# DHTKD1, Oxoglutarate dehydrogenase (succinyl-transferring), Gallus gallus

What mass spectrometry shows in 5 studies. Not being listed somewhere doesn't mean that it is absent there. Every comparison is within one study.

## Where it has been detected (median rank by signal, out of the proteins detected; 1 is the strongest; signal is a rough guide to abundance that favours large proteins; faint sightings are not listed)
* liver — rank 910 of 3300 (2 studies, 450 to 1400)
* skeletal muscle — rank 730 of 1000 (1 study)
* chondrogenic micromass culture — rank 2600 of 5900 (1 study)
* midbrain — rank 3200 of 5800 (1 study)

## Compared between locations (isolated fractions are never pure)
* migrasomes (trypsin) vs cell body, in Gallus gallus embryo cells: 2.7-fold higher (n=2)